# LTBP2 Latent transforming growth factor beta binding protein 2, Equus caballus

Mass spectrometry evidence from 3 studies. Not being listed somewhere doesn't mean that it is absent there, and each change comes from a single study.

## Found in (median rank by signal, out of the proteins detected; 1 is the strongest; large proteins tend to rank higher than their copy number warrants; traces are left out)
myofibroblasts [#350 of 3200 (1 study)]
superficial digital flexor tendon [#730 of 4600 (1 study)]
deep digital flexor tendon [#700 of 3900 (1 study)]
articular cartilage [#700 of 3000 (1 study)]
common digital extensor tendon [#910 of 3800 (1 study)]

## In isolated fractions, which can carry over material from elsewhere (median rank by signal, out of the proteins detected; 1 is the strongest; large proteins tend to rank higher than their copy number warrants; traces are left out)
myofibroblasts, culture medium [#48 of 610 (1 study)]
co-culture, culture medium [#75 of 600 (1 study)]